== N-Methylhistidine ==

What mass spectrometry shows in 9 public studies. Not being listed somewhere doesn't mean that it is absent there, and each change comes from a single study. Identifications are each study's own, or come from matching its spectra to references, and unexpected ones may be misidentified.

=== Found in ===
* blood plasma (Homo sapiens)	2 studies
* blood serum (Homo sapiens)	1 study
* urine (Homo sapiens)	1 study
* A549 cells (Homo sapiens)	1 study
* blood plasma (Mus musculus)	1 study
* cecal contents (Mus musculus)	1 study
* cecal contents (Mus musculus with Eggerthella lenta)	1 study
* large intestine contents (Mus musculus with Eggerthella lenta)	1 study
* small intestine contents (Mus musculus)	1 study
* small intestine contents (Mus musculus with Eggerthella lenta)	1 study
* blood serum (Mus musculus)	1 study
* liver (Mus musculus)	1 study
* small intestine lumen (microbial community with Homo sapiens)	1 study
* stool (microbial community with Homo sapiens)	1 study